Homo sapiens MLEC (Malectin) (entries 1 to 274 of 1099)

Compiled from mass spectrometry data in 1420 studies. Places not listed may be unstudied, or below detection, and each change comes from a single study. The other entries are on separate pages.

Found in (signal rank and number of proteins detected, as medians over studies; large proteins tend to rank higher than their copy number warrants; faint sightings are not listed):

- exocrine pancreas	#190 of 5800 (2 studies, 180 to 190)
- induced hepatocytes	#190 of 5900 (1 study)
- OV231 cells	#210 of 7200 (1 study)
- bile duct	#200 of 4600 (1 study)
- colon goblet cells	#290 of 6800 (1 study)
- KM12 cells	#270 of 5500 (2 studies, 220 to 320)
- proximal tubular epithelial cells	#300 of 6400 (1 study)
- K029A cells	#330 of 6600 (1 study)
- transplanted colon organoids	#300 of 4700 (1 study)
- jejunal enteroids	#370 of 6700 (1 study)
- H441 cells	#400 of 7600 (3 studies, 380 to 960)
- colorectal cancer organoids	#310 of 4600 (4 studies, 270 to 1000)
- PEO1 cells	#360 of 6300 (1 study)
- enteroids	#370 of 6300 (1 study)
- LS180 cells	#490 of 11000 (1 study)
- patient-derived tumoroids	#400 of 6600 (1 study)
- fibroblasts (Homo sapiens with Human betaherpesvirus 5)	#430 of 6900 (1 study)
- retinal pigment epithelium	#440 of 7100 (1 study)
- Calu-3 cells	#460 of 7400 (2 studies, 170 to 750)
- adrenal gland	#430 of 6300 (3 studies, 260 to 680)
- NUGC-4 cells	#260 of 2300 (1 study)
- gastric cancer cell lines	#490 of 7500 (1 study)
- NT2-D1 cells	#400 of 4800 (1 study)
- SW1463 cells	#540 of 8600 (1 study)
- prostate cancer organoids	#500 of 7100 (1 study)
- neural stem cells	#570 of 8400 (2 studies, 390 to 740)
- GP2d cells	#490 of 6200 (1 study)
- MKN45 cells	#310 of 2400 (1 study)
- platelets	#350 of 3100 (7 studies, 210 to 1000)
- THP-1 macrophages (Homo sapiens with Vaccinia virus)	#540 of 7200 (1 study)
- intestinal organoid monolayers (Homo sapiens with microbial community)	#510 of 6300 (1 study)
- AML blasts	#490 of 5800 (2 studies, 170 to 820)
- Hs 578T cells	#500 of 5800 (1 study)
- jejunal enterocytes	#540 of 6200 (1 study)
- KM12SM cells	#570 of 6700 (1 study)
- LS1034 cells	#620 of 7900 (1 study)
- skin tumor	#560 of 6500 (1 study)
- 3D bone model	#410 of 3300 (1 study)
- leukemic stem/progenitor cells	#630 of 7800 (1 study)
- iPSC-derived neuronal cells	#620 of 7600 (1 study)
- primary hepatocytes	#510 of 4900 (3 studies, 460 to 580)
- pancreatic islets	#510 of 4700 (3 studies, 400 to 1300)
- macrophages	#450 of 3600 (2 studies, 210 to 690)
- peripheral blood AML blasts	#560 of 5500 (1 study)
- KM12C cells	#620 of 6800 (1 study)
- liver metastasis	#650 of 7000 (1 study)
- blood platelets	#400 of 2600 (4 studies, 340 to 720)
- Calu-3 cells (Homo sapiens with Severe acute respiratory syndrome coronavirus 2)	#670 of 7400 (4 studies, 270 to 950)
- OVCAR-3 cells	#730 of 8700 (2 studies, 280 to 1200)
- HMy2.C1R cells	#690 of 7700 (1 study)
- hepatocytes	#480 of 3500 (7 studies, 390 to 990)
- iPSC-derived cardioids	#550 of 4600 (1 study)
- articular chondrocytes	#690 of 7200 (1 study)
- colorectal adenoma	#580 of 5200 (2 studies, 400 to 760)
- iPSC-derived astrocytes	#670 of 6800 (4 studies, 540 to 1000)
- Huh7 cells (Homo sapiens with MERS coronavirus)	#670 of 6900 (1 study)
- telencephalic organoids	#630 of 5900 (1 study)
- hTERT-BJ-5ta fibroblasts	#400 of 2300 (1 study)
- CD4+ CAR-T cells	#590 of 5100 (1 study)
- NT2 cells	#650 of 6100 (2 studies, 530 to 770)
- BE(2)-C cells	#720 of 7400 (1 study)
- liver spheroids	#510 of 3700 (2 studies, 400 to 630)
- iPSC-derived cardiac cells	#700 of 6800 (1 study)
- peripheral blood leukemia cells	#640 of 5600 (3 studies, 540 to 660)
- 22Rv1 cells	#620 of 5100 (8 studies, middle half 560 to 1500)
- iPSC-derived neural cells	#780 of 8300 (1 study)
- HFE145 cells	#420 of 2400 (1 study)
- jejunal mucosa	#700 of 6400 (1 study)
- hepatic stellate cells	#700 of 6400 (1 study)
- astrocytes (Homo sapiens with Human immunodeficiency virus 1 with Severe acute respiratory syndrome coronavirus 2)	#650 of 5600 (1 study)
- Merkel cell carcinoma xenograft tumor (Homo sapiens with Mus musculus)	#910 of 11000 (1 study)
- MCF7 and T47D cells	#760 of 7400 (1 study)
- placenta barrier model	#740 of 7000 (1 study)
- astrocytes (Homo sapiens with Severe acute respiratory syndrome coronavirus 2)	#660 of 5600 (1 study)
- bladder cancer cell lines	#620 of 4900 (1 study)
- pluripotent stem cells	#680 of 5600 (1 study)
- LS174T cells	#630 of 4700 (2 studies, 400 to 860)
- intermediate monocytes	#590 of 4100 (1 study)
- cultured cancer cells	#840 of 8300 (1 study)
- SU.86.86 cells	#820 of 7900 (1 study)
- mobilized peripheral blood CD34+ cells	#850 of 8300 (1 study)
- ileum	#560 of 3500 (1 study)
- pancreatic tumor epithelium	#530 of 3200 (1 study)
- pancreas	#560 of 3600 (6 studies, 480 to 620)
- liver	#640 of 4700 (21 studies, middle half 470 to 900)
- WM239A cells	#800 of 7200 (1 study)
- cytotrophoblast progenitor cells	#510 of 2900 (1 study)
- SNU-C5 cells (Homo sapiens with Escherichia coli)	#910 of 9100 (1 study)
- ovarian tumor	#820 of 7300 (3 studies, 810 to 1300)
- thoracic aorta	#790 of 6800 (1 study)
- intestinal epithelial cell monolayers	#710 of 5500 (1 study)
- acute myeloid leukemia cells	#640 of 4300 (1 study)
- HCT-15 cells	#750 of 5900 (2 studies, 490 to 1000)
- TT cells	#880 of 8100 (1 study)
- peripheral blood mononuclear cells	#760 of 5900 (5 studies, 440 to 1900)
- HL-60 cells	#670 of 4600 (6 studies, 500 to 1800)
- VCaP cells	#780 of 6300 (2 studies, 700 to 870)
- N/TERT-1 keratinocytes	#830 of 6900 (1 study)
- CD8+ T cell clones	#530 of 2800 (1 study)
- metastatic pancreatic ductal adenocarcinoma tumor	#840 of 7000 (1 study)
- CaOV3 cells	#720 of 5000 (1 study)
- SNU-C5 cells	#900 of 8000 (1 study)
- OMM2.3 cells	#580 of 3300 (1 study)
- Huh7 cells (Homo sapiens with SARS coronavirus)	#820 of 6500 (1 study)
- QH cells	#610 of 3500 (1 study)
- Huh7 cells (Homo sapiens with Dengue virus)	#440 of 1800 (1 study)
- cardiac microtissue	#590 of 3300 (1 study)
- pericytes	#830 of 6500 (1 study)
- RPMI-8226 cells	#810 of 6200 (2 studies, 700 to 930)
- HFFF-TERT fibroblasts (Homo sapiens with Vaccinia virus)	#860 of 6900 (2 studies, 820 to 910)
- craniopharyngioma	#620 of 3600 (1 study)
- differentiated neural progenitor cells	#800 of 5900 (1 study)
- HFFF-TERT fibroblasts	#870 of 6900 (2 studies, 860 to 880)
- kidney tubular epithelial cells	#1000 of 9200 (1 study)
- ML-2 cells	#810 of 5800 (1 study)
- hepatocyte spheroids	#610 of 3200 (3 studies, 510 to 1100)
- RCC4 cells	#860 of 6300 (1 study)
- glioblastoma cells	#760 of 5000 (6 studies, 470 to 2200)
- pancreatic neuroendocrine neoplasm	#910 of 7000 (1 study)
- Huh7 cells	#900 of 6900 (13 studies, middle half 620 to 1000)
- fibroblasts	#830 of 5700 (6 studies, 570 to 1100)
- WI-38 cells	#550 of 2500 (1 study)
- prostate tumor orthograft (Homo sapiens with Mus musculus)	#600 of 3000 (1 study)
- PC-3 cells	#840 of 5800 (10 studies, middle half 760 to 1000)
- EA.hy926 cells	#980 of 7900 (2 studies, 500 to 1500)
- vertebra	#830 of 5700 (1 study)
- fibroblasts (Homo sapiens with Murine respirovirus)	#940 of 7300 (1 study)
- CD8+ CAR-T cells	#880 of 6400 (1 study)
- pancreatic ductal adenocarcinoma xenograft (Homo sapiens with Mus musculus)	#580 of 2800 (1 study)
- ERα-CALUX cells	#760 of 4700 (1 study)
- MEL202 R625G-DEG cells	#990 of 7900 (1 study)
- hCMEC/D3 cells	#830 of 5500 (2 studies, 720 to 940)
- pheochromocytoma cells	#670 of 3600 (1 study)
- KMS-34 cells	#760 of 4700 (1 study)
- bone marrow	#700 of 3800 (2 studies, 640 to 750)
- OV81.2 cells	#950 of 7200 (1 study)
- pleura	#840 of 5500 (1 study)
- A549 cells (Homo sapiens with Influenza A virus)	#950 of 7100 (4 studies, 530 to 1200)
- EBC-1 cells	#800 of 5000 (2 studies, 570 to 1000)
- exocrine pancreas parenchyma	#560 of 2500 (1 study)
- colon organoids	#650 of 3300 (3 studies, 240 to 990)
- lentoid bodies	#1100 of 8700 (1 study)
- MRC-5 cells (Homo sapiens with Simian adenovirus Y25 with Severe acute respiratory syndrome coronavirus 2)	#870 of 5900 (1 study)
- MDA-MB-415 cells	#720 of 4000 (1 study)
- kidney tubulointerstitium	#940 of 6800 (1 study)
- HMC3 cells	#1000 of 8100 (2 studies, 360 to 1700)
- olfactory mucosa	#660 of 3300 (1 study)
- valve interstitial cells	#990 of 7600 (1 study)
- peripheral blood leukocytes	#730 of 4100 (1 study)
- RH36 cells	#750 of 4300 (1 study)
- GSC456 glioblastoma stem cells	#960 of 7000 (1 study)
- induced pluripotent stem cells	#960 of 7000 (20 studies, middle half 850 to 1200)
- NB4 cells	#810 of 4900 (2 studies, 790 to 830)
- H1944 cells	#600 of 2700 (1 study)
- BT-20 cells	#900 of 6000 (2 studies, 880 to 930)
- iPSC-derived podocytes	#680 of 3400 (1 study)
- pancreatic tumor	#830 of 5100 (4 studies, 590 to 1400)
- CD34+ bone marrow cells	#750 of 4100 (1 study)
- iris	#620 of 2800 (1 study)
- AC16 cells	#950 of 6500 (2 studies, 920 to 980)
- rectal cancer	#750 of 4000 (1 study)
- cerebral organoids	#900 of 5700 (8 studies, middle half 760 to 1200)
- germinal vesicle oocytes	#920 of 6000 (1 study)
- VL-17A cells	#930 of 6100 (1 study)
- Mast97 cells	#1100 of 8700 (1 study)
- prostate cancer cells	#1000 of 7100 (3 studies, 870 to 1200)
- pelvis	#880 of 5400 (1 study)
- differentiated neurons	#680 of 3200 (1 study)
- KCNR cells	#1100 of 8700 (1 study)
- iPSC-derived astrocytes (Homo sapiens with JC polyomavirus)	#1000 of 7600 (1 study)
- lung adenocarcinoma cells	#1000 of 7100 (2 studies, 540 to 1500)
- thyroid gland	#770 of 4100 (2 studies, 710 to 840)
- COR-L24 cells	#1100 of 8500 (1 study)
- MRC-5 cells	#720 of 3600 (2 studies, 600 to 850)
- KYSE-270 cells	#1100 of 8300 (1 study)
- A549 cells (Homo sapiens with Simian adenovirus Y25 with Severe acute respiratory syndrome coronavirus 2)	#970 of 6400 (1 study)
- KG-1a cells	#940 of 6000 (1 study)
- Ishikawa cells	#890 of 5400 (2 studies, 670 to 1100)
- 2-cell embryo	#950 of 6100 (1 study)
- iPSC-derived midbrain dopaminergic neurons	#1000 of 6800 (2 studies, 920 to 1100)
- fibroblasts (Homo sapiens with human cytomegalovirus)	#990 of 6600 (1 study)
- trophectoderm-like cells	#1100 of 8600 (1 study)
- NCI-H660 cells	#1200 of 9500 (1 study)
- ABC-1 cells	#710 of 3300 (1 study)
- Huh7 cells (Homo sapiens with Severe acute respiratory syndrome coronavirus 2)	#960 of 5900 (2 studies, 530 to 1400)
- astrocytes	#790 of 4000 (3 studies, 600 to 1300)
- KM12L4a cells	#940 of 5600 (1 study)
- ileal surface epithelium	#410 of 1100 (1 study)
- PC-3 and PC-3M cells	#640 of 2600 (1 study)
- 1BR3-hTERT cells	#1100 of 7400 (1 study)
- LX-2 cells	#1100 of 7300 (2 studies, 960 to 1200)
- CHP-212 cells	#550 of 1900 (1 study)
- urothelial tumor cells	#770 of 3700 (1 study)
- T-REx-293 cells	#1100 of 7100 (2 studies, 910 to 1200)
- iPSC-derived cardiomyocyte differentiation culture	#840 of 4400 (1 study)
- hepatocyte-like cells	#730 of 3300 (1 study)
- SK-MEL-28 cells	#1100 of 7000 (2 studies, 880 to 1300)
- maternal-fetal contact region	#440 of 1200 (1 study)
- microglia	#1100 of 7200 (1 study)
- Ewing sarcoma xenograft tumors (Homo sapiens with Mus musculus)	#960 of 5600 (1 study)
- U-87 MG cells	#920 of 5200 (4 studies, 450 to 1100)
- HFF-1 cells (Homo sapiens with Human betaherpesvirus 5)	#920 of 5100 (1 study)
- THP-1 cells (Homo sapiens with Semliki Forest virus)	#900 of 4900 (1 study)
- Hep3B2.1-7 cells	#1000 of 6600 (1 study)
- monocytes (Homo sapiens with Zika virus)	#690 of 2800 (1 study)
- LN-229 cells	#580 of 2000 (2 studies, 550 to 600)
- LGG275 astrocytoma cells	#950 of 5300 (1 study)
- T2 cells	#890 of 4700 (1 study)
- HepG2 cells	#1000 of 5800 (21 studies, middle half 700 to 1400)
- nasal epithelium ALI culture (Homo sapiens with Severe acute respiratory syndrome coronavirus 2)	#860 of 4300 (1 study)
- RD cells	#1100 of 7700 (2 studies, 1100 to 1200)
- THP-1 cells	#870 of 4400 (20 studies, middle half 720 to 1100)
- 293T cells (Homo sapiens with Severe acute respiratory syndrome coronavirus 2)	#1100 of 7600 (1 study)
- myospheres	#650 of 2500 (1 study)
- Huh1 cells	#1000 of 5900 (2 studies, 880 to 1100)
- vertebra bone marrow	#970 of 5400 (1 study)
- A673 cells	#1000 of 5900 (2 studies, 850 to 1200)
- patient-derived glioblastoma cells	#840 of 4100 (1 study)
- iPSC-derived neurons	#1100 of 6800 (6 studies, 710 to 1600)
- THP-1 macrophages	#830 of 4000 (10 studies, middle half 670 to 910)
- LNCaP cells	#940 of 5000 (8 studies, middle half 810 to 1100)
- ovarian clear cell carcinoma cells	#1000 of 6100 (1 study)
- SCC61 cells	#770 of 3300 (1 study)
- BT-474 cells	#1000 of 6100 (3 studies, 880 to 3200)
- SNU-423 cells	#1100 of 6600 (1 study)
- nasal epithelium ALI culture	#880 of 4300 (1 study)
- HCC1937 cells	#860 of 4100 (1 study)
- low-grade serous ovarian carcinoma cell lines	#990 of 5500 (1 study)
- glioma stem cells	#1100 of 7000 (3 studies, 620 to 1500)
- nasal mucosa	#850 of 4000 (1 study)
- trophectoderm stem cells	#740 of 3000 (1 study)
- choroid plexus organoids	#1100 of 6300 (1 study)
- HSMM-C3 cells	#870 of 4100 (1 study)
- CD4+ T cells	#1200 of 7700 (3 studies, 640 to 1400)
- HT-29 cells	#1200 of 7100 (6 studies, 290 to 2500)
- PLB-985 cells	#1100 of 5900 (1 study)
- LNCaP AI cells	#1100 of 6700 (1 study)
- double-positive cells	#1000 of 5800 (1 study)
- HFFF2 cells	#1100 of 6700 (1 study)
- OECM-1 cells	#1100 of 6700 (1 study)
- OVCAR-8 cells	#1100 of 6000 (3 studies, 1000 to 1900)
- NB1 cells	#1300 of 8300 (2 studies, 990 to 1500)
- iPSC-derived microglia	#960 of 4800 (4 studies, 610 to 1100)
- monocyte-derived macrophages	#910 of 4300 (9 studies, middle half 750 to 1000)
- glioblastoma stem cells	#750 of 2900 (2 studies, 420 to 1100)
- ME-1 cells	#1100 of 5800 (1 study)
- embryonic stem cells	#1200 of 7100 (6 studies, 720 to 2400)
- A-498 cells	#1000 of 5300 (2 studies)
- neural progenitor cells	#1100 of 5700 (5 studies, 650 to 1100)
- liver microtissues	#510 of 1300 (1 study)
- gingival fibroblasts (Homo sapiens with Human alphaherpesvirus 1)	#1000 of 5200 (1 study)
- colorectal tumor	#890 of 4000 (5 studies, 210 to 1100)
- HEK293A cells	#930 of 4400 (1 study)
- MAST109 cells	#1300 of 8700 (1 study)
- cardiac fibroblasts	#800 of 3200 (2 studies, 730 to 870)
- CFPAC-1 cells	#680 of 2300 (1 study)
- 451Lu cells	#890 of 4000 (1 study)
- granulosa cells	#900 of 4000 (4 studies, 400 to 1100)
- iPSC-derived midbrain progenitor cells	#1200 of 6700 (1 study)
- cardiac organoids	#1000 of 5200 (2 studies, 970 to 1100)
- NCH82 cells	#730 of 2600 (1 study)
- KBM-7 cells	#1200 of 7500 (1 study)
- liver sinusoidal endothelial cells	#1200 of 6800 (1 study)
- testis	#900 of 3900 (2 studies, 780 to 1000)
- monocytes	#780 of 2900 (4 studies, 630 to 1400)
- urothelial tumoroids	#890 of 3800 (1 study)
- ChiPS4 cells	#900 of 3900 (1 study)
- SGBS preadipocytes	#740 of 2600 (1 study)
- KG-1 cells	#1100 of 6000 (1 study)
- blood serum	#530 of 1300 (1 study)
- pericytes (Homo sapiens with Human immunodeficiency virus 1 with Severe acute respiratory syndrome coronavirus 2)	#1200 of 6500 (1 study)
- DU145 cells	#1100 of 6200 (2 studies, 1100 to 1200)
- interventricular septum	#1100 of 5400 (1 study)
- QBI-293 cells	#1200 of 7000 (1 study)